# psmd-9, Probable 26S proteasome non-ATPase regulatory subunit 9, Caenorhabditis elegans

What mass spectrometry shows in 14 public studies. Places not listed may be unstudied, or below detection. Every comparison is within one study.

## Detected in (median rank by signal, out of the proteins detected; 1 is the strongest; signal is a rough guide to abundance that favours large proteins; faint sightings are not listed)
whole organism | no. 1600 of 4800 (4 studies, 1300 to 2100)
whole animal | no. 2600 of 5000 (3 studies, 2200 to 3200)
whole body | no. 2900 of 5200 (6 studies, 2300 to 3500)
L4 larva | no. 3200 of 6000 (1 study)

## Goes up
whole adult C. elegans worms | day 5 vs day 1 of adulthood, wild type | 1.6x (n=4)
whole adult Caenorhabditis elegans worms fed E. coli HT115 | adult day 12 vs adult day 2, both control RNAi | 1.6x (n=5)

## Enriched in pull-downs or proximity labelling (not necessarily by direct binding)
GFP-Trap pull-downs from Caenorhabditis elegans | GCN-1 pull-down vs N2 control | quantified only in GCN-1 IP (n=3)